# Mus musculus Vstm2a, V-set and transmembrane domain-containing protein 2A

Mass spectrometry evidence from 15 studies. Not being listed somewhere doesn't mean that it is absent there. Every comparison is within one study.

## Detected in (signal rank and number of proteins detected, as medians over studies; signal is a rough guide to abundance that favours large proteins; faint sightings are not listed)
• cerebrospinal fluid  rank 190 of 1100 (7 studies, 79 to 260)
• urine  rank 360 of 1300 (2 studies, 320 to 400)
• cerebral cortex  rank 4500 of 7700 (2 studies, 4100 to 4900)
• brain  rank 4600 of 6900 (4 studies, 4200 to 6800)

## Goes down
• proximal tubule megalin deletion vs Cre-negative control, before cardiac arrest and CPR — 24 h urine collections from adult LRP2(fl/fl);apoE-Cre mice — 2.7x (n=2)